Trypanosoma cruzi Uncharacterized protein (C4B63_19g76)

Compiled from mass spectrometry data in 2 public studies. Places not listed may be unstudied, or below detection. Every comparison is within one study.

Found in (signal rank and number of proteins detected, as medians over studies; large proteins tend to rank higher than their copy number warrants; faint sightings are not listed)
trypomastigotes — rank 270 of 2300 (1 study)
cultured cells (Trypanosoma cruzi with Rattus norvegicus) — rank 630 of 3100 (1 study)
cultured cells — rank 1000 of 3200 (1 study)

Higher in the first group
metacyclic trypomastigotes vs epimastigotes, in Trypanosoma cruzi Sylvio X10 metacyclic trypomastigotes purified from culture vs Trypanosoma cruzi Sylvio X10 epimastigotes from axenic culture: 2.2× (n=4)
amastigotes vs epimastigotes, in Trypanosoma cruzi Sylvio X10 amastigotes purified from infected H9-C2 cardiomyocyte cultures vs Trypanosoma cruzi Sylvio X10 epimastigotes from axenic culture: 1.7× (n=4)
cell-derived trypomastigotes vs epimastigotes, in Trypanosoma cruzi Sylvio X10 cell culture-derived trypomastigotes from infected H9-C2 cardiomyocyte cultures vs Trypanosoma cruzi Sylvio X10 epimastigotes from axenic culture: 1.8× (n=4)